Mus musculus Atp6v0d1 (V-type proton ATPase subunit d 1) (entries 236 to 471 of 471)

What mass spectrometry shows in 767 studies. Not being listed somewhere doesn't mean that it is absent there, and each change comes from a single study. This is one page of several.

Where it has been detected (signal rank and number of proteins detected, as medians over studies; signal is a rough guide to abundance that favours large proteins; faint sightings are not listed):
* distal colon [no. 2000 of 6000 (1 study)]
* small cell lung cancer cells [no. 2000 of 5700 (1 study)]
* left ventricle [no. 1900 of 4800 (3 studies, 1200 to 2500)]
* spinal cord neural stem cells [no. 2000 of 5400 (1 study)]
* ileum [no. 2100 of 6100 (1 study)]
* cardiomyocytes [no. 1700 of 3900 (2 studies, 1300 to 2100)]
* CD8+ T cells [no. 2200 of 6800 (11 studies, middle half 1600 to 2400)]
* gastruloids [no. 1900 of 5000 (1 study)]
* colon (Mus musculus with Citrobacter rodentium) [no. 1900 of 4700 (1 study)]
* cortical astrocytes [no. 2200 of 6500 (1 study)]
* cancer-associated fibroblasts [no. 2100 of 5500 (1 study)]
* sperm [no. 1800 of 4200 (3 studies, 760 to 2100)]
* neocortex [no. 2000 of 5100 (1 study)]
* Ba/F3 cells [no. 2000 of 4900 (3 studies, 1500 to 2200)]
* heart [no. 1900 of 4700 (18 studies, middle half 1800 to 2600)]
* neural stem cells [no. 1900 of 4000 (3 studies, 1200 to 2900)]
* quadriceps muscle [no. 2000 of 4700 (2 studies, 1900 to 2100)]
* Pfa1 embryonic fibroblasts [no. 1300 of 1900 (1 study)]
* glomerular endothelial cells [no. 1900 of 4000 (1 study)]
* prostate [no. 1700 of 3100 (2 studies, 1600 to 1800)]
* marginal zone B cells [no. 2200 of 4900 (1 study)]
* splenic marginal zone B cells [no. 2200 of 4900 (1 study)]
* B cells [no. 2400 of 6000 (3 studies, 1600 to 3800)]
* soleus muscle [no. 2200 of 4900 (4 studies, 1700 to 2400)]
* CT26 cells [no. 1400 of 2100 (1 study)]
* lymph node T cells [no. 2700 of 7000 (1 study)]
* skeletal muscle [no. 2100 of 4200 (6 studies, 2000 to 2500)]
* embryo head [no. 2800 of 7400 (1 study)]
* LLC cells [no. 2400 of 5500 (1 study)]
* primary myoblasts [no. 2300 of 5000 (2 studies, 1900 to 2800)]
* right atrium [no. 2400 of 5500 (2 studies, 2200 to 2600)]
* spermatogonia [no. 2500 of 5900 (2 studies, 2300 to 2800)]
* T cells [no. 2600 of 6100 (3 studies, 2000 to 2800)]
* somites [no. 2900 of 7500 (1 study)]
* small intestine [no. 2600 of 6000 (2 studies, 2200 to 3100)]
* muscle stem cells [no. 2600 of 5900 (2 studies, 1800 to 3400)]
* left atrium [no. 2500 of 5300 (2 studies, 2400 to 2600)]
* CD4+ T cells [no. 2900 of 7100 (7 studies, 2100 to 3500)]
* spleen B cells [no. 2700 of 5900 (2 studies, 2500 to 2800)]
* pancreatic cancer organoids [no. 2500 of 5100 (1 study)]
* activated splenocytes [no. 2500 of 5000 (1 study)]
* bone marrow pro/pre-B cells [no. 2300 of 4200 (1 study)]
* posterior presomitic mesoderm [no. 3000 of 7400 (1 study)]
* anterior presomitic mesoderm [no. 3100 of 7500 (1 study)]
* spleen T cells [no. 2100 of 3300 (1 study)]
* retinal progenitor cells [no. 2500 of 4700 (1 study)]
* E0771 cells [no. 2800 of 6000 (1 study)]
* heart left ventricle [no. 2600 of 5100 (2 studies, 2300 to 3000)]
* Paneth cells (Mus musculus with Salmonella enterica) [no. 2500 of 4600 (1 study)]
* forepaw [no. 2200 of 3500 (1 study)]
* lung adenocarcinoma cells [no. 2900 of 5500 (1 study)]
* Th17 cells [no. 2700 of 4600 (2 studies, 2100 to 3200)]
* T-cell blasts [no. 2600 of 4100 (1 study)]
* round spermatids [no. 3200 of 6100 (2 studies, 2700 to 3600)]
* CGR8 cells [no. 3300 of 6000 (1 study)]
* blood myeloid cells [no. 3300 of 6000 (1 study)]
* Paneth cells [no. 3000 of 4600 (1 study)]
* mammary xenograft tumor (Homo sapiens with Mus musculus) [no. 4000 of 8100 (1 study)]
* activated CD4+ T cells [no. 3300 of 4800 (1 study)]
* Th2 cells [no. 4200 of 7200 (2 studies, 3700 to 4700)]

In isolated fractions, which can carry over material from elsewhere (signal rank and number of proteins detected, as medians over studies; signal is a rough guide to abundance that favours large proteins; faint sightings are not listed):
* brain, extracellular vesicles [no. 25 of 1700 (4 studies, 7 to 70)]
* RAW264.7 cells, phagosomes [no. 43 of 2800 (1 study)]
* striatum, extracellular vesicles [no. 23 of 790 (1 study)]
* hippocampus, P2 membrane fraction [no. 56 of 2900 (1 study)]
* hippocampus, synaptosomes [no. 90 of 3900 (6 studies, 59 to 180)]
* cortical neuron neurites, neurites [no. 100 of 4500 (1 study)]
* bone marrow-derived macrophages, phagosomes [no. 74 of 2100 (1 study)]
* striatum synaptosomes, synaptosomes [no. 83 of 2500 (1 study)]
* hippocampus, synaptic membranes [no. 100 of 2900 (1 study)]
* retina, membranes [no. 99 of 2600 (2 studies, 71 to 130)]
* brain, synaptosomes [no. 96 of 1800 (1 study)]
* cerebral cortex, synaptosomes [no. 190 of 6400 (2 studies, 160 to 220)]
* cortical neurons, membranes [no. 120 of 1900 (1 study)]
* prefrontal cortex, synaptic membranes [no. 150 of 3100 (1 study)]
* bone marrow-derived dendritic cells, phagosomes [no. 130 of 2300 (1 study)]
* cortical neuron soma, soma [no. 210 of 5800 (1 study)]
* B16-F1 cells, extracellular vesicles [no. 100 of 1500 (1 study)]
* brain, synaptoneurosomes [no. 180 of 4300 (1 study)]
* cerebellum, synaptic membranes [no. 160 of 3000 (1 study)]
* hippocampus, cytosol [no. 270 of 7800 (1 study)]
* inferior colliculus, synaptosome-enriched P2 fraction [no. 210 of 4700 (1 study)]
* striatum, synaptosomes [no. 210 of 4300 (2 studies, 190 to 230)]
* brain, amyloid plaques [no. 84 of 610 (1 study)]
* striatum, synaptic membranes [no. 180 of 2700 (2 studies, 170 to 190)]
* brain, synaptic vesicles [no. 200 of 3100 (1 study)]
* hippocampus, FACS-sorted mossy fiber synaptosomes [no. 190 of 2400 (1 study)]
* spinal cord, insoluble fraction [no. 230 of 3800 (1 study)]
* synaptosomes [no. 180 of 2300 (2 studies, 160 to 210)]
* cerebral cortex, synaptic fraction [no. 160 of 1700 (1 study)]
* cerebral cortex, cytosol [no. 380 of 8200 (1 study)]
* cerebellar neurons, axons [no. 140 of 1100 (1 study)]
* kidney, integral membranes [no. 180 of 1700 (1 study)]
* cerebral cortex, synaptic membranes [no. 150 of 1100 (1 study)]
* B16-F10 cells, extracellular vesicles [no. 170 of 1400 (2 studies, 160 to 180)]
* bone marrow, membranes [no. 410 of 8500 (1 study)]
* neocortex, polysomes [no. 200 of 2000 (1 study)]
* COPI vesicles [no. 110 of 560 (1 study)]
* forebrain, integral membranes [no. 200 of 1900 (1 study)]
* C2C12 cells, nucleus [no. 350 of 5800 (1 study)]
* brain, mitochondria [no. 230 of 2400 (3 studies, 200 to 280)]
* spleen, integral membranes [no. 230 of 2200 (1 study)]
* adipocytes, extracellular vesicles [no. 220 of 1800 (1 study)]
* GT1-7 cells, light organelle pellet [no. 310 of 3500 (1 study)]
* hippocampus, autophagic vesicles [no. 230 of 1800 (1 study)]
* B16-F1R2 cells, extracellular vesicles [no. 220 of 1500 (1 study)]
* E0771 LM2 cells, plasma membrane [no. 340 of 3300 (1 study)]
* hepatic stellate cells, membranes [no. 380 of 3900 (1 study)]
* brain microvessels, microvascular fragments [no. 600 of 9100 (1 study)]
* Melan-A cells, extracellular vesicles [no. 180 of 830 (1 study)]
* cerebral cortex, synaptoneurosomes [no. 480 of 5500 (2 studies, 120 to 830)]
* brain and spinal cord, myelin [no. 440 of 4400 (1 study)]
* brain, membranes [no. 430 of 3900 (3 studies, 130 to 490)]
* striatum, synaptic mitochondria [no. 230 of 1000 (1 study)]
* cortical neurons, axons [no. 240 of 1100 (1 study)]
* small intestinal epithelial cells, membranes [no. 580 of 6400 (1 study)]
* MH-S cells, extracellular vesicles [no. 490 of 4300 (1 study)]
* mesothelial cells, membranes [no. 610 of 6000 (1 study)]
* striatum, crude synaptosomes [no. 230 of 830 (1 study)]
* brain, myelin [no. 330 of 1600 (1 study)]
* neocortex, 80S ribosomes [no. 430 of 2200 (1 study)]
* GT1-7 cells, mitochondria [no. 540 of 3400 (1 study)]
* hippocampus, soluble fraction [no. 350 of 1500 (1 study)]
* kidney, nuclear extract [no. 810 of 7200 (1 study)]
* gonadal white adipocytes, culture medium [no. 820 of 6900 (1 study)]
* kidney tubular epithelial cells, mitochondria [no. 370 of 1400 (1 study)]
* lung, integral membranes [no. 480 of 2200 (1 study)]
* macrophages, ribosomes [no. 390 of 1400 (1 study)]
* frontal cortex, synaptosomes [no. 570 of 3000 (1 study)]
* placenta, extracellular vesicles [no. 370 of 1200 (1 study)]
* MC3T3-E1 cells, matrix vesicles [no. 430 of 1600 (1 study)]
* liver, mitochondria [no. 570 of 2700 (1 study)]
* intestine, integral membranes [no. 490 of 1900 (1 study)]
* kidney, extracted fraction [no. 580 of 2300 (1 study)]
* brain, nucleus [no. 670 of 3100 (1 study)]
* urinary bladder, integral membranes [no. 540 of 1800 (1 study)]
* lung, extracellular vesicles [no. 680 of 2600 (1 study)]
* dermal microvascular endothelial cells, extracellular vesicles [no. 780 of 3300 (1 study)]
* bone marrow neutrophils, neutrophil extracellular traps [no. 980 of 4600 (1 study)]
* embryonic fibroblasts, membranes [no. 880 of 3700 (1 study)]
* lung, nuclear extract [no. 1400 of 7400 (1 study)]
* J774 macrophages, light membranes [no. 910 of 3100 (1 study)]
* C2C12 cells, cytoplasm [no. 1400 of 6900 (1 study)]
* bone marrow neutrophils, neutrophil extracellular traps (Mus musculus with SFTS virus) [no. 1200 of 4200 (1 study)]
* liver, cytoplasm [no. 1800 of 6600 (1 study)]
* bone marrow, cytoplasm [no. 2200 of 8000 (1 study)]

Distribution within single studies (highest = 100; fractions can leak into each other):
* right atrium 100, left atrium 79, right ventricle 35, left ventricle 8
* telencephalon 100, cerebellum 65, skeletal muscle 49, lung 46, down to spleen 37
* brain 100, kidney 23, liver 15
* kidney 100, lung 63, spleen 47, thymus 19
* BV-2 cells 100, microglia 24, cultured microglia 16
* brain 100, kidney 35, liver 18
* brain 100, kidney 21, stomach 11, subcutaneous white adipose tissue 10, down to skeletal muscle 3
* dorsal spinal cord 100, paw skin 20, dorsal root ganglion 15, sciatic nerve 11
* cone photoreceptors 100, rod photoreceptors 59, retina 39
* fractions of 4T1 cells: motile vesicles 100, 2800 g pellet 47, blebbisomes 47, large extracellular vesicles 27, down to small extracellular vesicles 10

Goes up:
* Lactobacillus reuteri lysate vs untreated, day 8 of differentiation, in 3T3-L1 adipocytes differentiated in culture: 1.7x (n=4)
* high-fat diet vs normal chow diet, in aorta arch of adult male Ldlr-/- mice: 2.6x (n=5)
* mTOR inhibitor (2 days) vs normal E4.5, in single pre-implantation mouse embryos: 1.6x (n=5)
* 4 weeks vs 1 week of age, in brain of C57BL/6J mice: 2.8x (n=9)
* DSS colitis day 10 vs healthy, in decellularized extracellular matrix of colon from mice: 1.9x (n=5)
* CYLD-deficient vs wild-type, day 3 of reprogramming, in mouse embryonic fibroblasts and early iPSC colonies during reprogramming with Yamanaka factors: 2x (n=3)
* 8 weeks high-fat diet vs 8 weeks regular chow, in epididymal visceral white adipose tissue of mice: 4.1x (n=5)
* 4 weeks high-fat diet then 4 weeks chow vs 8 weeks regular chow, in epididymal visceral white adipose tissue of mice: 2.9x (n=5)
* Elp3 knockout vs control, both with 50 nM rapamycin, in mouse EPP2 pancreatic cancer cells with doxycycline-induced Cas9: 1.7x (n=5)
* 50 nM rapamycin (40 h) vs DMSO in Ctu1 knockout cells, in mouse EPP2 pancreatic cancer cells with doxycycline-induced Cas9: 1.7x (n=5)
* 50 nM rapamycin (40 h) vs DMSO in Elp3 knockout cells, in mouse EPP2 pancreatic cancer cells with doxycycline-induced Cas9: 1.6x (n=5)
* heterozygous Chchd10 mutant knock-in vs wild type, in heart tissue of mice: 1.5x (n=4)
* day 4 neutrophils vs day 0 progenitors, control cells, in neutrophils differentiated from mouse Hoxb8 cells for 4 days vs mouse Hoxb8 cell-derived progenitors, before differentiation: 5.6x (n=3)
* Coxiella burnetii infection vs uninfected, in extracellular vesicles from J774 mouse macrophage cultures: 1.7x
* 4 weeks vs 1 week of age, in kidney of C57BL/6J mice: 2.1x (n=10)
* high-fat diet with ethanol in drinking water vs untreated, in peptidisc membrane protein library from liver of mice: 4x (n=3)
* bleomycin vs saline, in Vcan heterozygous mice, in lung tissue of mice: 1.7x (n=3)
* day 21 vs day 7 of osteogenic differentiation, in matrix vesicles isolated from extracellular matrix of MC3T3-E1 mouse osteoblast cultures: 2x (n=3)
* Cln3Δex7/8 homozygous vs control, at 12 months of age, in acutely isolated (CD11b MACS) microglia from mice: 1.7x (n=4)
* E15.5 vs E14, in neocortex lysate of CD-1 mice: 1.7x (n=3)
* P0 vs E17, in neocortex lysate of CD-1 mice: 1.8x (n=3)
* Mettl9 knockout vs wild type, in neural stem cells differentiated in culture from mouse E14 embryonic stem cells: 1.7x (n=3)
* postnatal day 15 vs day 10, in oocytes isolated from mouse ovaries: 1.6x (n=6)
* Pkp2 conditional knockout vs control, in right ventricle of mice: 1.3x (n=5)
* imiquimod with vehicle gel vs vehicle gel only, in back skin of adult mice: 1.6x (n=6)
* zygotene vs leptotene spermatocytes, in sorted male germ cells from mouse testis: 1.6x (n=3)
* smooth muscle-specific LRP1 knockout vs wild type, in superior mesenteric artery of 14-week-old mice: 2.1x (n=4)
* hypoxia vs normoxia, wild type, in murine T cells: 1.5x (n=4)
* human aromatase overexpression (AROM+) vs wild type, in testis of 11-month-old male mice: 2.1x (n=3)
* NHWD870 (4 mg/kg, 3 weeks) vs untreated, in testis of six-week-old male C57 mice: 1.3x (n=3)

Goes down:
* LPS and IL-4 (24 h) vs naive, in CD19+ B cells sorted from lymph nodes of adult C57BL/6 mice: 3.1x (n=3)
* Emc3 knockout vs floxed control, in brown adipose tissue of mice: 1.8x (n=3)
* CD3/CD28 stimulation for 48 h vs not stimulated, Foxk1 knockout, in CD8+ T cells from wild-type mice: 1.8x (n=4)
* day 3 vs day 0 of reprogramming, wild-type, in mouse embryonic fibroblasts and early iPSC colonies during reprogramming with Yamanaka factors: 1.6x (n=3)
* 24 h of epiblast-like cell induction vs untreated, in mouse embryonic stem cells (E14TG2a) differentiated towards epiblast-like cells: 1.6x (n=4)
* 48 h of epiblast-like cell induction vs untreated, in mouse embryonic stem cells (E14TG2a) differentiated towards epiblast-like cells: 1.9x (n=4)
* 72 h of epiblast-like cell induction vs untreated, in mouse embryonic stem cells (E14TG2a) differentiated towards epiblast-like cells: 1.6x (n=4)
* serum/LIF steady state vs 2iL ground state, in mouse E14Tg2a embryonic stem cells: 1.6x (n=3)
* XO vs XX wild type, in female 1.8 XX mouse embryonic stem cells: 1.7x (n=6)
* epiblast-like cells (48 h differentiation) vs naive embryonic stem cells, both wild type, in epiblast-like cells differentiated for 48 h from mouse J1 embryonic stem cells vs naive mouse J1 embryonic stem cells cultured in 2i/LIF: 1.7x (n=3)
* unilateral ureteral obstruction vs sham operation, in kidney of adult mice: 2.2x (n=5)
* high-fat diet vs chow diet, both vehicle-treated, in liver tissue of adult male C57BL/6N mice on a high-fat diet vs liver tissue of adult male C57BL/6N mice on a chow diet: 1.7x (n=3)
* 4F mini-oocytes (day 21) vs in vivo fully grown oocytes, in oocyte-like cells (mini-oocytes) induced in culture from mouse embryonic stem cells vs fully grown oocytes collected from ovaries of mice: 1.9x (n=3)
* 8F mini-oocytes (day 21) vs in vivo fully grown oocytes, in oocyte-like cells (mini-oocytes) induced in culture from mouse embryonic stem cells vs fully grown oocytes collected from ovaries of mice: 1.7x (n=3)
* valinomycin vs vehicle, in mouse NIH-3T3 fibroblasts: quantified only in DMSO control (n=3)

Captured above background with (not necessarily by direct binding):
* Aldh1l1-TurboID astrocyte pull-down vs no-TurboID control pull-down, in streptavidin pull-downs from cortex of adult mice: 14x (n=5)
* HA-ATP6V1B2 pull-down vs empty vector control, in anti-HA pull-downs from SV40-immortalized mouse embryonic fibroblasts: 21x (n=4)
* LysoTag lysosome IP vs mock IP, wild-type VPS35, in anti-HA pull-downs from immortalized mouse embryonic fibroblasts: 12x (n=6)
* LysoTag lysosome IP vs mock IP, VPS35 D620N, in anti-HA pull-downs from immortalized mouse embryonic fibroblasts: 15x (n=6)
* LysoTag lysosome IP vs mock IP, in anti-HA pull-downs from homozygous VPS35 D620N knock-in mouse embryonic fibroblasts: 6.9x (n=6)
* TurboID pull-down vs general negative control, in TurboID streptavidin pull-downs from mouse embryonic fibroblast cells: 2.4x (n=5)
* LysoTag (L+) lysosome IP vs control (L-) IP, in lysosome immunoprecipitates from liver of adult mice: 88x (n=3)
* TMEM192-3xHA anti-HA LysoIP vs untagged background, cells without human APOE, in anti-HA lysosome immunoprecipitates from mouse Neuro-2a neuroblastoma cells: 8.5x (n=3)
* TMEM192-3xHA anti-HA LysoIP vs untagged background, cells expressing human APOE3, in anti-HA lysosome immunoprecipitates from mouse Neuro-2a neuroblastoma cells: 16x (n=3)
* TMEM192-3xHA anti-HA LysoIP vs untagged background, cells expressing human APOE4, in anti-HA lysosome immunoprecipitates from mouse Neuro-2a neuroblastoma cells: 14x (n=3)
* APEX2 labeling vs APEX2-negative control, in streptavidin pull-downs from striatum of adult mice with APEX2 expressed in dopaminergic neurons: 6.9x (n=4)

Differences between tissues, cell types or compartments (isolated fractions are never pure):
* MoVes vs small EVs, in extracellular vesicles from mouse 4T1 breast cancer cells: 11x higher (n=3)
* MoVes vs large EVs, in extracellular vesicles from mouse 4T1 breast cancer cells: 3.2x higher (n=3)
* MDVs vs parental mitochondria, PINK1 wild-type, in Mus musculus brain: 5.6x lower (n=3)
* brain capillary fraction vs whole brain lysate, in Mus musculus: 2x lower (n=4)
* isolated brain endothelial cells vs full brain tissue, in Mus musculus: 4.4x lower (n=4)
* dorsal spinal cord vs dorsal root ganglia, in Mus musculus: 6.3x higher (n=6)
* kidney vs brain, in Mus musculus: 4.3x lower (n=2)
* kidney vs brain, in Mus musculus: 2.9x lower (n=2)
* kidney vs liver, ZT4, in Mus musculus nuclear extract: 6.2x higher (n=3)
* kidney vs liver, ZT7, in Mus musculus nuclear extract: 4x higher (n=3)
* kidney vs liver, ZT10, in Mus musculus nuclear extract: 7.1x higher (n=3)
* left atrium vs left ventricle, in heart tissue of mice: 8.8x higher (n=3)
* liver vs brain, in Mus musculus: 6.8x lower (n=2)
* liver vs brain, in Mus musculus: 5.5x lower (n=2)
* lung vs kidney, in Mus musculus: 1.9x lower (n=3)
* lung vs liver, ZT7, in Mus musculus nuclear extract: 1.9x higher (n=3)
* pDC vs cDC1, in Mus musculus: 1.8x higher (n=4)
* podocytes vs endothelial cells, in Mus musculus: 1.7x higher (n=5)
* right atrium vs right ventricle, in heart tissue of mice: 2.6x higher (n=3)
* TIS vs parental cell lysate, in Mus musculus T-cell blasts: 2.3x higher (n=3)
* exosomes vs parental cell lysate, in Mus musculus T-cell blasts: 2.7x higher (n=3)
* exosomes vs parental cell lysate, in Mus musculus T-cell blasts: 5x higher (n=3)
* telencephalon vs cerebellum, in Mus musculus: 1.5x higher (n=4)
* tendon vs muscle-tendon junction, in soleus muscle of mice, dissected into parts: 4.5x higher (n=4)
* thymus vs spleen, in Mus musculus: 2.8x lower (n=3)